Title: atpD ATP synthase subunit beta in Flavobacterium johnsoniae

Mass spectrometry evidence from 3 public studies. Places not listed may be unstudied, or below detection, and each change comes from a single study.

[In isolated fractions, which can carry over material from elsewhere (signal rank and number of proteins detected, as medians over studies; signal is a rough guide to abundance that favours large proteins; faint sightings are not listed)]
cultured cells, membranes: #12 of 1700 (2 studies, 9 to 15)
cultured cells, soluble fraction: #73 of 2400 (1 study)
cultured cells, culture medium: #160 of 1200 (1 study)
cultured cells, outer membrane: #400 of 1800 (1 study)